GTPase activating Rap/RanGAP domain-like 3 (Garnl3) in Rattus norvegicus

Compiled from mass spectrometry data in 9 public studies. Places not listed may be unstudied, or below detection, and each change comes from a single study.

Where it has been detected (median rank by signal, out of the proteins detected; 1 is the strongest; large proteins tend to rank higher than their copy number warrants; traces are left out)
R28 cells — #1200 of 4200 (1 study)
frontal cortex — #2500 of 5800 (2 studies, 2000 to 3000)
spinal cord — #2800 of 7100 (1 study)
cerebellum molecular layer — #3000 of 5100 (1 study)
neurointermediate lobe of pituitary — #4300 of 7300 (2 studies, 4200 to 4500)
hippocampus — #5000 of 8500 (2 studies, 4900 to 5100)